== snrpd3l (Small nuclear ribonucleoprotein Sm D3), Danio rerio [Q7ZVB5] ==

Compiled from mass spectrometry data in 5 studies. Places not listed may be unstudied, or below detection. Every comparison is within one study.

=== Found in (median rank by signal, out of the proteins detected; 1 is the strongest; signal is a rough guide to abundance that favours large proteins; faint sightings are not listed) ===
- endothelial cells — no. 190 of 2000 (1 study)
- PAC2 cells — no. 510 of 6400 (1 study)
- larva — no. 580 of 1300 (1 study)
- embryo — no. 1500 of 3800 (1 study)
- larval trunk — no. 2900 of 5700 (1 study)